Sus scrofa KLC1 Kinesin light chain [F1S9W8]

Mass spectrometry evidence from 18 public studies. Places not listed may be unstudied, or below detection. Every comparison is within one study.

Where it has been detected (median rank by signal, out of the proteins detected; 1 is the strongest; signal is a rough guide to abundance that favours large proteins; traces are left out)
- endometrium: #750 of 5100 (1 study)
- cerebral cortex: #950 of 4600 (1 study)
- anterior pituitary cells: #1400 of 6400 (1 study)
- caudate nucleus: #1300 of 5100 (1 study)
- heart left ventricle: #1300 of 3500 (1 study)
- longissimus dorsi muscle: #1600 of 5100 (1 study)
- lung lower lobe: #1300 of 3200 (1 study)
- lung: #1600 of 4200 (2 studies, 1500 to 1600)
- fermented sausage (Sus scrofa with Lactococcus lactis): #1100 of 1900 (1 study)
- lung upper lobe: #1300 of 2900 (1 study)
- pituitary gland: #2100 of 6400 (1 study)
- granulosa cells: #1600 of 3700 (2 studies, 1200 to 2100)
- lung: #1800 of 4600 (1 study)
- IPEC-J2 cells (Sus scrofa with Salmonella enterica): #1300 of 2100 (1 study)
- peripheral blood mononuclear cells: #1600 of 2800 (1 study)
- pancreatic ductal organoids: #2800 of 8300 (1 study)
- skeletal muscle: #1800 of 3000 (1 study)
- liver: #3200 of 5600 (1 study)